**LOC100383599 (Dihydrolipoyl dehydrogenase), Zea mays**

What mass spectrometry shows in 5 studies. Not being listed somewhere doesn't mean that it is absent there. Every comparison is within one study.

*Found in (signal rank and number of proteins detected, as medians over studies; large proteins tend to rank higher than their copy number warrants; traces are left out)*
- leaf: no. 570 of 1500 (1 study)
- embryo: no. 680 of 1700 (1 study)
- root (Zea mays with Herbaspirillum seropedicae): no. 570 of 1000 (1 study)
- root: no. 650 of 1000 (3 studies, 560 to 1100)

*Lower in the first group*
- callus induced in culture from immature zygotic embryos of maize Tuxpeño VS-535 vs immature zygotic embryos of maize Tuxpeño VS-535 | callus induced from immature embryo (one month) vs immature embryo | quantified only in Immature embryo (n=3)
- leaves of popcorn maize seedlings of the osmotic-sensitive inbred line 1877-3 | PEG osmotic stress vs control in sensitive line | 2x (n=3)